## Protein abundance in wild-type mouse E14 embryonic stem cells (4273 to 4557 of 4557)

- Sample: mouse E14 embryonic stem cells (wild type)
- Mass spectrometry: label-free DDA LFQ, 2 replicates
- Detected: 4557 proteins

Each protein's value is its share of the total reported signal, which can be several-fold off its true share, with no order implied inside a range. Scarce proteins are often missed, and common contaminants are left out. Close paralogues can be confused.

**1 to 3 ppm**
RIKEN cDNA 2700097O09 gene (2700097O09Rik); Alpha/beta hydrolase domain-containing protein 14B (Abhd14b); Disintegrin and metalloproteinase domain-containing protein 17 (Adam17); 2-aminoethanethiol dioxygenase (Ado); 1-acyl-sn-glycerol-3-phosphate acyltransferase delta (Agpat4); 1-acyl-sn-glycerol-3-phosphate acyltransferase epsilon (Agpat5); A-kinase anchor protein 13 (Akap13); A-kinase anchor protein 9 (Akap9); Polyunsaturated fatty acid lipoxygenase ALOX15 (Alox15); Ankyrin repeat domain-containing protein 10 (Ankrd10); AP-1 complex subunit sigma-1A (Ap1s1); Apoptotic protease-activating factor 1 (Apaf1); Rho GTPase-activating protein 19 (Arhgap19); PRA1 family protein 3 (Arl6ip5); Activating signal cointegrator 1 complex subunit 1 (Ascc1); Serine-protein kinase ATM (Atm); Protein bicaudal D homolog 1 (Bicd1); Biogenesis of lysosome-related organelles complex 1 subunit 2 (Bloc1s2); Bisphosphoglycerate mutase (Bpgm); Coiled-coil domain-containing protein 77 (Ccdc77); Cdc42 effector protein 4 (Cdc42ep4); Cell surface hyaluronidase (Cemip2); Centromere protein C (Cenpc); Centrosomal protein of 120 kDa (Cep120).
Centrosomal protein of 131 kDa (Cep131); Centrosomal protein of 170 kDa (Cep170); Centrosomal protein of 85 kDa (Cep85); Charged multivesicular body protein 6 (Chmp6); Inhibitor of nuclear factor kappa-B kinase subunit alpha (Chuk); CAP-Gly domain-containing linker protein 1 (Clip1); Conserved oligomeric Golgi complex subunit 2 (Cog2); Coronin-1A (Coro1a); Cytochrome c oxidase assembly protein COX19 (Cox19); Alpha-catulin (Ctnnal1); Dehydrogenase/reductase SDR family member 7 (Dhrs7); Protein kintoun (Dnaaf2); Deoxynucleotidyltransferase terminal-interacting protein 1 (Dnttip1); Dipeptidyl peptidase 9 (Dpp9); EF-hand calcium binding domain 3 (Efcab3); ETS-related transcription factor Elf-2 (Elf2); BRCA2-interacting transcriptional repressor EMSY (Emsy); Receptor protein-tyrosine kinase (Ephb4); Endoplasmic reticulum lectin 1 (Erlec1); Extended synaptotagmin-1 (Esyt1); Protein FAM188A (Fam188a); Redox-regulatory protein FAM213A (Fam213a); Flotillin-1 (Flot1); Intron Large complex component GCFC2 (Gcfc2).
Gamma-glutamyl hydrolase (Ggh); Glutaredoxin-2, mitochondrial (Glrx2); Protein GPR107 (Gpr107); Serine/threonine-protein kinase haspin (Gsg2); General transcription factor IIH subunit 4 (Gtf2h4); Very-long-chain (3R)-3-hydroxyacyl-CoA dehydratase 2 (Hacd2); HAUS augmin-like complex subunit 2 (Haus2); Heat shock 70 kDa protein 13 (Hspa13); Insulin receptor substrate 2 (Irs2); Kinesin-like protein KIF18B (Kif18b); Kinesin heavy chain isoform 5C (Kif5c); Histone-lysine N-methyltransferase (Kmt2b); Low density lipoprotein receptor adapter protein 1 (Ldlrap1); N6-Methyl-AMP deaminase (Mapda); Target of rapamycin complex 2 subunit MAPKAP1 (Mapkap1); Serine/threonine-protein kinase greatwall (Mastl); Microspherule protein 1 (Mcrs1); Mediator of RNA polymerase II transcription subunit 8 (Med8); 7SK snRNA methylphosphate capping enzyme (Mepce); [F-actin]-monooxygenase MICAL1 (Mical1); Small ribosomal subunit protein bS16m (Mrps16); Mdm2-binding protein (Mtbp); Mitochondrial translation release factor in rescue (Mtrfr); N-terminal amino-acid N(alpha)-acetyltransferase NatA (Naa12).
NAD kinase 2, mitochondrial (Nadk2); Neuroblastoma amplified sequence (Nbas); Neurofilament heavy polypeptide (Nefh); Nuclear factor NF-kappa-B p105 subunit (Nfkb1); NKAP domain containing 1 (Nkapd1); Nuclear exosome regulator NRDE2 (Nrde2); Cytosolic 5'-nucleotidase 3A (Nt5c3a); Beta-parvin (Parvb); PCI domain-containing protein 2 (Pcid2); Plexin-B2 (Plxnb2); Serine/threonine-protein phosphatase 2A 55 kDa regulatory subunit B delta isoform (Ppp2r2d); PR domain zinc finger protein 2 (Prdm2); cAMP-dependent protein kinase catalytic subunit beta (Prkacb); Protein kinase C (Prkcd); Pentatricopeptide repeat-containing protein 1, mitochondrial (Ptcd1); Transcriptional regulator protein Pur-beta (Purb); RB1-inducible coiled-coil protein 1 (Rb1cc1); RNA-binding protein 12B-B (Rbm12b2); Receptor expression-enhancing protein 4 (Reep4); Rho-related GTP-binding protein RhoG (Rhog); RNA ligase 1 (Rlig1); Ribonuclease H1 (Rnaseh1); Ribonuclease H2 subunit C (Rnaseh2c); Ras-related GTP-binding protein C (Rragc).
Protein sel-1 homolog 1 (Sel1l); Sentrin-specific protease 2 (Senp2); SAGA-associated factor 29 (Sgf29); SH3 domain-binding protein 5-like (Sh3bp5l); Protein Shroom3 (Shroom3); Signal-induced proliferation-associated 1-like protein 2 (Sipa1l2); Homeobox protein SIX4 (Six4); Mitochondrial adenyl nucleotide antiporter SLC25A24 (Slc25a24); Synaptonemal complex central element protein 1 (Syce1); TGF-beta-activated kinase 1 and MAP3K7-binding protein 1 (Tab1); TATA box-binding protein-associated factor RNA polymerase I subunit B (Taf1b); Threonine--tRNA ligase, mitochondrial (Tars2); TBC1 domain family member 10A (Tbc1d10a); Tubulin-specific chaperone D (Tbcd); Tudor domain-containing protein 3 (Tdrd3); Transmembrane protein 126A (Tmem126a); 182 kDa tankyrase-1-binding protein (Tnks1bp1); Zinc finger protein RFP (Trim27); Thyroid hormone receptor interactor 11 (Trip11); Serine/threonine-protein kinase ULK1 (Ulk1); Ubiquitin carboxyl-terminal hydrolase (Usp3); Vacuolar protein sorting-associated protein 18 homolog (Vps18); Vacuolar protein sorting-associated protein 41 homolog (Vps41); WD repeat-containing protein 59 (Wdr59).
Integrator complex assembly factor WDR73 (Wdr73); Zinc finger and BTB domain-containing protein 11 (Zbtb11); Zinc finger CCHC domain-containing protein 7 (Zcchc7); Zinc finger autosomal protein (Zfa); Zinc finger protein 423 (Zfp423); Zinc finger protein 646 (Zfp646); Zinc finger protein 740 (Zfp740); Zinc finger protein 431 (Zfp932); Zinc finger protein 48 (Znf48).

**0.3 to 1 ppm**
Lysophosphatidylserine lipase ABHD12 (Abhd12); Monoacylglycerol lipase ABHD6 (Abhd6); AarF domain-containing protein kinase 1 (Adck1); Zinc finger protein AEBP2 (Aebp2); 1,5-anhydro-D-fructose reductase (Akr1e1); RAC-beta serine/threonine-protein kinase (Akt2); GDP-Man:Man(3)GlcNAc(2)-PP-Dol alpha-1,2-mannosyltransferase (Alg11); Nuclear protein AMMECR1 (Ammecr1); Ankyrin repeat and zinc finger domain-containing protein 1 (Ankzf1); Anoctamin-6 (Ano6); ADP-ribosylation factor GTPase-activating protein 3 (Arfgap3); Rho GTPase-activating protein 11A (Arhgap11a); Arpin (Arpin); Arf-GAP with SH3 domain, ANK repeat and PH domain-containing protein 2 (Asap2); Ubiquitin-like modifier-activating enzyme ATG7 (Atg7); [3-methyl-2-oxobutanoate dehydrogenase [lipoamide]] kinase, mitochondrial (Bckdk); BCLAF1 and THRAP3 family member 3 (Bclaf3); Calcium-binding protein 39-like (Cab39l); Calcium-binding and coiled-coil domain-containing protein 1 (Calcoco1); Cystathionine beta-synthase (Cbs); Coiled-coil domain-containing protein 174 (Ccdc174); Coiled-coil domain-containing protein 9 (Ccdc9); Cell division control protein 6 homolog (Cdc6); Centrosomal protein 192 (Cep192); Centrosomal protein of 63 kDa (Cep63); Dual specificity protein kinase CLK3 (Clk3); CCR4-NOT transcription complex subunit 6 (Cnot6).
Conserved oligomeric Golgi complex subunit 1 (Cog1); COMM domain-containing protein 6 (Commd6); 2-methoxy-6-polyprenyl-1,4-benzoquinol methylase, mitochondrial (Coq5); Ubiquinone biosynthesis monooxygenase COQ6, mitochondrial (Coq6); Carboxypeptidase D (Cpd); Serine/threonine-protein phosphatase CPPED1 (Cpped1); Beta-gamma crystallin domain containing 3 (Crybg3); CTP synthase 2 (Ctps2); Cytoplasmic tRNA 2-thiolation protein 2 (Ctu2); RNA helicase (Ddx19b); Probable ATP-dependent RNA helicase DDX28 (Ddx28); Differentially expressed in FDCP 6 (Def6); Putative ATP-dependent RNA helicase DHX57 (Dhx57); DIS3-like exonuclease 1 (Dis3l); Dedicator of cytokinesis protein 1 (Dock1); Dual specificity protein phosphatase 12 (Dusp12); Peroxisomal bifunctional enzyme (Ehhadh); Epidermal growth factor receptor kinase substrate 8-like protein 2 (Eps8l2); Exonuclease 1 (Exo1); Protein FAM107B (Fam107b); Protein FAM234A (Fam234a); F-box only protein 5 (Fbxo5); Four and a half LIM domains protein 3 (Fhl3); Forkhead box protein P4 (Foxp4); FAD-dependent oxidoreductase domain-containing protein 1 (Foxred1); 1,4-alpha-glucan-branching enzyme (Gbe1); Gamma-glutamyltranspeptidase 1 (Ggt1).
Glutathione S-transferase C-terminal domain-containing protein (Gstcd); Glutathione S-transferase Mu 5 (Gstm5); General transcription factor IIIC, polypeptide 3 (Gtf3c3); Hepatoma-derived growth factor-related protein 3 (Hdgfl3); Beta-hexosaminidase subunit alpha (Hexa); SWI/SNF-related matrix-associated actin-dependent regulator of chromatin subfamily E member 1-related (Hmg20b); Isoamyl acetate-hydrolyzing esterase 1 homolog (Iah1); Intraflagellar transport protein 27 homolog (Ift27); Type II inositol 1,4,5-trisphosphate 5-phosphatase (Inpp5b); Insulin receptor (Insr); E3 ubiquitin-protein ligase KCMF1 (Kcmf1); Kinesin-like protein (Kif14); Lethal(3)malignant brain tumor-like protein 2 (L3mbtl2); Lipoyl amidotransferase LIPT1, mitochondrial (Lipt1); Leucyl-cystinyl aminopeptidase (Lnpep); Loss of heterozygosity 12 chromosomal region 1 protein homolog (Loh12cr1); Lipoma-preferred partner homolog (Lpp); Prolow-density lipoprotein receptor-related protein 1 (Lrp1); Lysosomal alpha-mannosidase (Man2b1); Protein MCM10 homolog (Mcm10); Mediator of RNA polymerase II transcription subunit 11 (Med11); Mediator of RNA polymerase II transcription subunit 18 (Med18); Mediator of RNA polymerase II transcription subunit 26 (Med26); GATOR2 complex protein MIOS (Mios); Myeloid leukemia factor 2 (Mlf2); Max-like protein X (Mlx); 39S ribosomal protein L4, mitochondrial (Mrpl4).
Myb/SANT-like DNA-binding domain-containing protein 3 (Msantd3); Metallothionein-1 (Mt1); E3 ubiquitin-protein ligase MYCBP2 (Mycbp2); Myosin XVIIIb (Myo18b); Next to BRCA1 gene 1 protein (Nbr1); Neural cell adhesion molecule 1 (Ncam1); Serine/threonine-protein kinase Nek9 (Nek9); NHS-like protein 3 (Nhsl3); Nipped-B-like protein (Nipbl); Nuclear receptor-binding factor 2 (Nrbf2); Optineurin (Optn); Oxysterol-binding protein 1 (Osbp); Oxysterol-binding protein-related protein 1 (Osbpl1a); Oxysterol-binding protein-related protein 8 (Osbpl8); PAN2-PAN3 deadenylation complex catalytic subunit Pan2 (Pan2); Poly(A) polymerase gamma (Papolg); PAX-interacting protein 1 (Paxip1); PC-esterase domain-containing protein 1B (Pced1b); Prenylcysteine oxidase 1-like (Pcyox1l); Phytanoyl-CoA dioxygenase, peroxisomal (Phyh); Phosphatidylinositol 4-phosphate 3-kinase C2 domain-containing subunit alpha (Pik3c2a); Polyamine-modulated factor 1 (Pmf1); Mismatch repair endonuclease PMS2 (Pms2); Liprin-beta-2 (Ppfibp2); Protein phosphatase 1 regulatory subunit 12C (Ppp1r12c); Neurabin-2 (Ppp1r9a); Receptor-type tyrosine-protein phosphatase F (Ptprf).
PWWP domain-containing protein 2A (Pwwp2a); Queuosine 5'-phosphate N-glycosylase/hydrolase (QNG1); Ras-related protein Rab-31 (Rab31); RAS protein activator like 2 (Rasal2); Rabenosyn-5 (Rbsn); Roquin-1 (Rc3h1); ATP-dependent DNA helicase Q5 (Recql5); Ribonuclease P protein subunit p25 (Rpp25); Round spermatid basic protein 1-like (Rsbn1l); Proton-coupled zinc antiporter SLC30A1 (Slc30a1); Large neutral amino acids transporter small subunit 1 (Slc7a5); Serine/threonine-protein kinase SMG1 (Smg1); Small integral membrane protein 20 (Smim20); Sorting nexin-17 (Snx17); Maspardin (Spg21); Spectrin alpha chain, erythrocytic 1 (Spta1); Snf2-related CREBBP activator protein (Srcap); Metalloreductase STEAP3 (Steap3); Synapsin-1 (Syn1); TATA box-binding protein-associated factor RNA polymerase I subunit A (Taf1a); Testis-expressed sequence 9 protein (Tex9); Serine/threonine-protein kinase tousled-like 1 (Tlk1); TATA element modulatory factor (Tmf1); Tetratricopeptide repeat domain 13 (Ttc13); Tetratricopeptide repeat protein 9C (Ttc9c); tRNA wybutosine-synthesizing protein 5 (Tyw5); UDP-N-acetylhexosamine pyrophosphorylase-like protein 1 (Uap1l1).
Ubiquitin-conjugating enzyme E2 T (Ube2t); E3 ubiquitin-protein ligase UBR1 (Ubr1); E3 ubiquitin-protein ligase UHRF2 (Uhrf2); Ubiquitin carboxyl-terminal hydrolase 1 (Usp1); Intermembrane lipid transfer protein VPS13C (Vps13c); Vacuolar protein sorting-associated protein 33B (Vps33b); Vacuolar protein sorting-associated protein 37A (Vps37a); WD repeat-containing protein 37 (Wdr37); E3 SUMO-protein ligase ZNF451 (Znf451); Zinc finger protein 687 (Znf687).

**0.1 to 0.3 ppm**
Acyl-CoA dehydrogenase family member 11 (Acad11); Abnormal spindle-like microcephaly-associated protein homolog (Aspm); Chromodomain-helicase-DNA-binding protein 6 (Chd6); Polypeptide N-acetylgalactosaminyltransferase 2 (Galnt2); High mobility group protein HMGI-C (Hmga2); Induced myeloid leukemia cell differentiation protein Mcl-1 homolog (Mcl1); Neuroplastin (Nptn); Splicing factor, arginine/serine-rich 19 (Scaf1); Shiftless antiviral inhibitor of ribosomal frameshifting protein homolog (Shfl).

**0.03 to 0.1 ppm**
Polyglutamine-binding protein 1 (Pqbp1); 28S rRNA (uridine-N(3))-methyltransferase (Spout1).